## Rattus norvegicus Tada2b (Transcriptional adaptor 2B)

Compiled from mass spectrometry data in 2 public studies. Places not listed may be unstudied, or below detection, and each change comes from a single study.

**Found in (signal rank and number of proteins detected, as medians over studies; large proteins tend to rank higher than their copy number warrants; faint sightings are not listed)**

atrial cardiomyocytes; no. 920 of 4400 (1 study)
INS-1E cells; no. 5700 of 10000 (1 study)

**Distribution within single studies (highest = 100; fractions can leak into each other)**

fractions of INS-1E cells: membranes 100, whole 44, nucleus 40

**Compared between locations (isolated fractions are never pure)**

Rattus norvegicus INS-1E cells; membrane fraction vs total lysate: 1.9× higher (n=3)